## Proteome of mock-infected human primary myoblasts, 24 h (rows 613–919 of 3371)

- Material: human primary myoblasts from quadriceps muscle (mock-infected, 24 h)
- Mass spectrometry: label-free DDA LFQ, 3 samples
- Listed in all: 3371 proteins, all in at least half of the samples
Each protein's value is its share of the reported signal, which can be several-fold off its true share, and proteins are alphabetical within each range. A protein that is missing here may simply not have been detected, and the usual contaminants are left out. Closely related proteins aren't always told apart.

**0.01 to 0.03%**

| gene | protein |
| --- | --- |
| ABCE1 | ATP-binding cassette sub-family E member 1 |
| ACO2 | Aconitate hydratase, mitochondrial |
| ACSL3 | Fatty acid CoA ligase Acsl3 |
| AIMP1 | Aminoacyl tRNA synthase complex-interacting multifunctional protein 1 |
| AK4 | Adenylate kinase 4, mitochondrial |
| AKR1A1 | Aldo-keto reductase family 1 member A1 |
| AKR7A2 | Aflatoxin B1 aldehyde reductase member 2 |
| ALCAM | CD166 antigen |
| ALDH18A1 | Delta-1-pyrroline-5-carboxylate synthase |
| ALDH7A1 | Alpha-aminoadipic semialdehyde dehydrogenase |
| ANP32A | Acidic leucine-rich nuclear phosphoprotein 32 family member A |
| ANP32B | Acidic leucine-rich nuclear phosphoprotein 32 family member B |
| ANXA11 | Annexin A11 |
| AP2A2 | AP-2 complex subunit alpha-2 |
| AP2M1 | AP-2 complex subunit mu |
| AP3B1 | AP-3 complex subunit beta-1 |
| AP3D1 | AP-3 complex subunit delta-1 |
| APEX1 | DNA repair nuclease/redox regulator APEX1 |
| ARFGAP3 | ADP-ribosylation factor GTPase-activating protein 3 |
| ARPC5 | Actin-related protein 2/3 complex subunit 5 |
| ASPH | Aspartyl/asparaginyl beta-hydroxylase |
| ATL3 | Atlastin-3 |
| ATP5F1C | ATP synthase F(1) complex subunit gamma, mitochondrial |
| ATP5PB | ATP synthase peripheral stalk subunit b, mitochondrial |
| ATP5PO | ATP synthase peripheral stalk subunit OSCP, mitochondrial |
| ATXN2L | Ataxin-2-like protein |
| BAG2 | BAG family molecular chaperone regulator 2 |
| BOLA2 | BolA-like protein 2 |
| BTF3 | Transcription factor BTF3 |
| BZW1 | eIF5-mimic protein 2 |
| CACYBP | Calcyclin-binding protein |
| CAMK2D | Calcium/calmodulin-dependent protein kinase type II subunit delta |
| CAPRIN1 | Caprin-1 |
| CAST | Calpastatin |
| CD99 | CD99 antigen |
| CDC42BPB | Serine/threonine-protein kinase MRCK beta |
| CEP170 | Centrosomal protein of 170 kDa |
| CLIP1 | CAP-Gly domain-containing linker protein 1 |
| CLTB | Clathrin light chain B |
| COL5A1 | Collagen alpha-1(V) chain |
| COL6A3 | Collagen alpha-3(VI) chain |
| COLGALT1 | Procollagen galactosyltransferase 1 |
| COPS2 | COP9 signalosome complex subunit 2 |
| COPS4 | COP9 signalosome complex subunit 4 |
| COPZ1 | Coatomer subunit zeta-1 |
| CPNE1 | Copine-1 |
| CPNE3 | Copine-3 |
| CRK | Adapter molecule crk |
| CS | Citrate synthase, mitochondrial |
| CSDE1 | Cold shock domain-containing protein E1 |
| CSE1L | Exportin-2 |
| CTNND1 | Catenin delta-1 |
| CUTA | Protein CutA |
| CYFIP1 | Cytoplasmic FMR1-interacting protein 1 |
| DAB2 | Disabled homolog 2 |
| DAP | Death-associated protein 1 |
| DBI | Acyl-CoA-binding protein |
| DDX17 | Probable ATP-dependent RNA helicase DDX17 |
| DDX19A | ATP-dependent RNA helicase DDX19A |
| DHX15 | ATP-dependent RNA helicase DHX15 |
| DLD | Dihydrolipoyl dehydrogenase, mitochondrial |
| DNAJA2 | DnaJ homolog subfamily A member 2 |
| DNAJC3 | DnaJ homolog subfamily C member 3 |
| DNM1L | Dynamin-1-like protein |
| DST | Dystonin |
| DYNC1LI2 | Cytoplasmic dynein 1 light intermediate chain 2 |
| DYNLL1 | Dynein light chain 1, cytoplasmic |
| EIF1 | Eukaryotic translation initiation factor 1 |
| EIF3D | Eukaryotic translation initiation factor 3 subunit D |
| EIF3E | Eukaryotic translation initiation factor 3 subunit E |
| EIF3F | Eukaryotic translation initiation factor 3 subunit F |
| EIF3G | Eukaryotic translation initiation factor 3 subunit G |
| EIF3H | Eukaryotic translation initiation factor 3 subunit H |
| EIF3I | Eukaryotic translation initiation factor 3 subunit I |
| EIF3M | Eukaryotic translation initiation factor 3 subunit M |
| EIF4A2 | Eukaryotic initiation factor 4A-II |
| EIF4G2 | Eukaryotic translation initiation factor 4 gamma 2 |
| EIF6 | Eukaryotic translation initiation factor 6 |
| ELAVL1 | ELAV-like protein 1 |
| ELOC | Elongin-C |
| ERH | Enhancer of rudimentary homolog |
| ERO1A | ERO1-like protein alpha |
| ETFA | Electron transfer flavoprotein subunit alpha, mitochondrial |
| ETFB | Electron transfer flavoprotein subunit beta |
| FARSA | Phenylalanine--tRNA ligase alpha subunit |
| FARSB | Phenylalanine--tRNA ligase beta subunit |
| FBL | rRNA 2'-O-methyltransferase fibrillarin |
| FH | Fumarate hydratase, mitochondrial |
| FKBP3 | Peptidyl-prolyl cis-trans isomerase FKBP3 |
| FSTL1 | Follistatin-related protein 1 |
| FUBP3 | Far upstream element-binding protein 3 |
| FXR1 | RNA-binding protein FXR1 |
| GART | Trifunctional purine biosynthetic protein adenosine-3 |
| GLB1 | Beta-galactosidase |
| GLO1 | Lactoylglutathione lyase |
| GLOD4 | Glyoxalase domain-containing protein 4 |
| GLUD1/GLUD2 | Glutamate dehydrogenase 1, mitochondrial |
| GNAS | Guanine nucleotide-binding protein G(s) subunit alpha isoforms short |
| GNB2 | Guanine nucleotide-binding protein G(I)/G(S)/G(T) subunit beta-2 |
| GNS | N-acetylglucosamine-6-sulfatase |
| GOLGA3 | Golgin subfamily A member 3 |
| GORASP2 | Golgi reassembly-stacking protein 2 |
| GSPT1 | Eukaryotic peptide chain release factor GTP-binding subunit ERF3A |
| GSS | Glutathione synthetase |
| H2AZ2/H2AZ1 | Histone H2A.V |
| HARS1 | Histidine--tRNA ligase, cytoplasmic |
| HDGF | Hepatoma-derived growth factor |
| HEXB | Beta-hexosaminidase subunit beta |
| HMGA1 | High mobility group protein HMG-I/HMG-Y |
| HMGN1 | Non-histone chromosomal protein HMG-14 |
| HNRNPA0 | Heterogeneous nuclear ribonucleoprotein A0 |
| HNRNPF | Heterogeneous nuclear ribonucleoprotein F |
| HNRNPH3 | Heterogeneous nuclear ribonucleoprotein H3 |
| HNRNPR | Heterogeneous nuclear ribonucleoprotein R |
| HNRNPUL2 | Heterogeneous nuclear ribonucleoprotein U-like protein 2 |
| HP1BP3 | Heterochromatin protein 1-binding protein 3 |
| HSD17B10 | 3-hydroxyacyl-CoA dehydrogenase type-2 |
| HSP90AB2P | Putative heat shock protein HSP 90-beta 2 |
| HSPB6 | Heat shock protein beta-6 |
| HSPH1 | Heat shock protein 105 kDa |
| IDH1 | Isocitrate dehydrogenase [NADP] cytoplasmic |
| IDH2 | Isocitrate dehydrogenase [NADP], mitochondrial |
| IGFBP7 | Insulin-like growth factor-binding protein 7 |
| ILK | Scaffold protein ILK |
| IPO7 | Importin-7 |
| ITGA11 | Integrin alpha-11 |
| ITGA2 | Integrin alpha-2 |
| ITGAV | Integrin alpha-V |
| KARS1 | Lysine--tRNA ligase |
| KHDRBS1 | KH domain-containing, RNA-binding, signal transduction-associated protein 1 |
| KHSRP | Far upstream element-binding protein 2 |
| KLC1 | Kinesin light chain 1 |
| KPNA4 | Importin subunit alpha-3 |
| LAMC1 | Laminin subunit gamma-1 |
| LAMTOR3 | Ragulator complex protein LAMTOR3 |
| LAP3 | Cytosol aminopeptidase |
| LGALS3 | Galectin-3 |
| LMAN2 | Vesicular integral-membrane protein VIP36 |
| LMCD1 | LIM and cysteine-rich domains protein 1 |
| LOX | Protein-lysine 6-oxidase |
| LOXL2 | Lysyl oxidase homolog 2 |
| LRPPRC | Leucine-rich PPR motif-containing protein, mitochondrial |
| LRRC47 | Leucine-rich repeat-containing protein 47 |
| LRRFIP1 | Leucine-rich repeat flightless-interacting protein 1 |
| LTA4H | Leukotriene A-4 hydrolase |
| MAGED2 | Melanoma-associated antigen D2 |
| MAP7D1 | MAP7 domain-containing protein 1 |
| MARS1 | Methionine--tRNA ligase, cytoplasmic |
| MAT2A | S-adenosylmethionine synthase isoform type-2 |
| ME1 | NADP-dependent malic enzyme |
| MOGS | Mannosyl-oligosaccharide glucosidase |
| MTDH | Protein LYRIC |
| MTHFD1 | C-1-tetrahydrofolate synthase, cytoplasmic |
| MYH14 | Myosin-14 |
| MYL1 | Myosin light chain 1/3, skeletal muscle isoform |
| MYL9 | Myosin regulatory light polypeptide 9 |
| MYLK | Myosin light chain kinase, smooth muscle |
| MYO6 | Unconventional myosin-VI |
| NACA | Nascent polypeptide-associated complex subunit alpha, muscle-specific form |
| NAPA | Alpha-soluble NSF attachment protein |
| NCLN | BOS complex subunit NCLN |
| NEDD8 | Ubiquitin-like protein NEDD8 |
| NEK7 | Serine/threonine-protein kinase Nek7 |
| NOMO2/NOMO3 | BOS complex subunit NOMO2 |
| NRBP1 | Nuclear receptor-binding protein |
| NUDC | Nuclear migration protein nudC |
| OAT | Ornithine aminotransferase, mitochondrial |
| OLA1 | Obg-like ATPase 1 |
| OTUB1 | Ubiquitin thioesterase OTUB1 |
| PABPC4 | Polyadenylate-binding protein 4 |
| PAICS | Bifunctional phosphoribosylaminoimidazole carboxylase/phosphoribosylaminoimidazole succinocarboxamide synthetase |
| PAK2 | Serine/threonine-protein kinase PAK 2 |
| PARVA | Alpha-parvin |
| PAWR | PRKC apoptosis WT1 regulator protein |
| PCYOX1 | Prenylcysteine oxidase 1 |
| PDIA5 | Protein disulfide-isomerase A5 |
| PDLIM1 | PDZ and LIM domain protein 1 |
| PDLIM2 | PDZ and LIM domain protein 2 |
| PEPD | Xaa-Pro dipeptidase |
| PFDN2 | Prefoldin subunit 2 |
| PGLS | 6-phosphogluconolactonase |
| PGRMC1 | Membrane-associated progesterone receptor component 1 |
| PGRMC2 | Membrane-associated progesterone receptor component 2 |
| PHPT1 | 14 kDa phosphohistidine phosphatase |
| PLOD3 | Multifunctional procollagen lysine hydroxylase and glycosyltransferase LH3 |
| PPA1 | Inorganic pyrophosphatase |
| PPM1F | Protein phosphatase 1F |
| PPME1 | Protein phosphatase methylesterase 1 |
| PPP1R18 | Phostensin |
| PPP2CB | Serine/threonine-protein phosphatase 2A catalytic subunit beta isoform |
| PRKACA | cAMP-dependent protein kinase catalytic subunit alpha |
| PRKAR1A | cAMP-dependent protein kinase type I-alpha regulatory subunit |
| PRKAR2A | cAMP-dependent protein kinase type II-alpha regulatory subunit |
| PRMT1 | Protein arginine N-methyltransferase 1 |
| PSMB2 | Proteasome subunit beta type-2 |
| PSMB4 | Proteasome subunit beta type-4 |
| PSMB7 | Proteasome subunit beta type-7 |
| PSMD10 | 26S proteasome non-ATPase regulatory subunit 10 |
| PSMD14 | 26S proteasome non-ATPase regulatory subunit 14 |
| PSMD4 | 26S proteasome non-ATPase regulatory subunit 4 |
| PSMD5 | 26S proteasome non-ATPase regulatory subunit 5 |
| PSMD6 | 26S proteasome non-ATPase regulatory subunit 6 |
| PSMD7 | 26S proteasome non-ATPase regulatory subunit 7 |
| PTGES3 | Prostaglandin E synthase 3 |
| PTGR1 | Prostaglandin reductase 1 |
| PTK7 | Inactive tyrosine-protein kinase 7 |
| PTMS | Parathymosin |
| PURB | Transcriptional regulator protein Pur-beta |
| RAB10 | Ras-related protein Rab-10 |
| RAB11B/RAB11A | Ras-related protein Rab-11B |
| RAB14 | Ras-related protein Rab-14 |
| RAB1B | Ras-related protein Rab-1B |
| RAB5C | Ras-related protein Rab-5C |
| RAB7A | Ras-related protein Rab-7a |
| RALA | Ras-related protein Ral-A |
| RALY | RNA-binding protein Raly |
| RANGAP1 | Ran GTPase-activating protein 1 |
| RAP1GDS1 | Rap1 GTPase-GDP dissociation stimulator 1 |
| RBM14 | RNA-binding protein 14 |
| RBM25 | RNA-binding protein 25 |
| RCN2 | Reticulocalbin-2 |
| REEP5 | Receptor expression-enhancing protein 5 |
| RHOA | Transforming protein RhoA |
| RPL24 | Large ribosomal subunit protein eL24 |
| RPL35 | Large ribosomal subunit protein uL29 |
| RPL36 | Large ribosomal subunit protein eL36 |
| RPL36A | Large ribosomal subunit protein eL42 |
| RPL38 | Large ribosomal subunit protein eL38 |
| RPS24 | Small ribosomal subunit protein eS24 |
| RPS27 | Small ribosomal subunit protein eS27 |
| RPS27L | Ribosomal protein eS27-like |
| RPS29 | Small ribosomal subunit protein uS14 |
| RRAS | Ras-related protein R-Ras |
| RSU1 | Ras suppressor protein 1 |
| RUVBL1 | RuvB-like 1 |
| RUVBL2 | RuvB-like 2 |
| S100A9 | Protein S100-A9 |
| SAR1A | Small COPII coat GTPase SAR1A |
| SCARB2 | Lysosome membrane protein 2 |
| SCP2 | Sterol carrier protein 2 |
| SDF4 | 45 kDa calcium-binding protein |
| SEC13 | Protein SEC13 homolog |
| SEC24D | Protein transport protein Sec24D |
| SERPINB6 | Serpin B6 |
| SERPINE1 | Plasminogen activator inhibitor 1 |
| SF3A1 | Splicing factor 3A subunit 1 |
| SF3B1 | Splicing factor 3B subunit 1 |
| SF3B3 | Splicing factor 3B subunit 3 |
| SH3BGRL | Adapter SH3BGRL |
| SHMT2 | Serine hydroxymethyltransferase, mitochondrial |
| SKP1 | S-phase kinase-associated protein 1 |
| SLC25A3 | Solute carrier family 25 member 3 |
| SLC7A5 | Large neutral amino acids transporter small subunit 1 |
| SNRNP200 | U5 small nuclear ribonucleoprotein 200 kDa helicase |
| SNRPD1 | Small nuclear ribonucleoprotein Sm D1 |
| SNRPD2 | Small nuclear ribonucleoprotein Sm D2 |
| SNX3 | Sorting nexin-3 |
| SNX6 | Sorting nexin-6 |
| SRM | Spermidine synthase |
| SRP14 | Signal recognition particle 14 kDa protein |
| SRP68 | Signal recognition particle subunit SRP68 |
| SRP72 | Signal recognition particle subunit SRP72 |
| SRSF1 | Serine/arginine-rich splicing factor 1 |
| SRSF3 | Serine/arginine-rich splicing factor 3 |
| SRSF7 | Serine/arginine-rich splicing factor 7 |
| SSB | Lupus La protein |
| SSR4 | Translocon-associated protein subunit delta |
| STAT1 | Signal transducer and activator of transcription 1-alpha/beta |
| STMN1 | Stathmin |
| STRAP | Serine-threonine kinase receptor-associated protein |
| SUMO2 | Small ubiquitin-related modifier 2 |
| SWAP70 | Switch-associated protein 70 |
| SYNPO2 | Synaptopodin-2 |
| TBL2 | Transducin beta-like protein 2 |
| TES | Testin |
| TJP1 | Tight junction protein 1 |
| TMED9 | Transmembrane emp24 domain-containing protein 9 |
| TMEM263 | Transmembrane protein 263 |
| TMEM43 | Transmembrane protein 43 |
| TNKS1BP1 | 182 kDa tankyrase-1-binding protein |
| TNPO1 | Transportin-1 |
| TNS1 | Tensin-1 |
| TOM1 | Target of Myb1 membrane trafficking protein |
| TOR1AIP1 | Torsin-1A-interacting protein 1 |
| TP53I3 | Quinone oxidoreductase PIG3 |
| TPR | Nucleoprotein TPR |
| TRIM4 | E3 ubiquitin-protein ligase TRIM4 |
| TRIM72 | Tripartite motif-containing protein 72 |
| TSN | Translin |
| TUBA4A | Tubulin alpha-4A chain |
| TWF2 | Twinfilin-2 |
| UBA6 | Ubiquitin-like modifier-activating enzyme 6 |
| UBAP2L | Ubiquitin-associated protein 2-like |
| UBE2N | Ubiquitin-conjugating enzyme E2 N |
| UBQLN1 | Ubiquilin-1 |
| UBR4 | E3 ubiquitin-protein ligase UBR4 |
| UCHL3 | Ubiquitin carboxyl-terminal hydrolase isozyme L3 |
| UFM1 | Ubiquitin-fold modifier 1 |
| UPF1 | Regulator of nonsense transcripts 1 |
| UQCRC1 | Cytochrome b-c1 complex subunit 1, mitochondrial |
| USP14 | Ubiquitin carboxyl-terminal hydrolase 14 |
| VAMP3 | Vesicle-associated membrane protein 3 |
| VAPA | Vesicle-associated membrane protein-associated protein A |
| VPS29 | Vacuolar protein sorting-associated protein 29 |
| XPNPEP1 | Xaa-Pro aminopeptidase 1 |
| XPO1 | Exportin-1 |
| YBX3 | Y-box-binding protein 3 |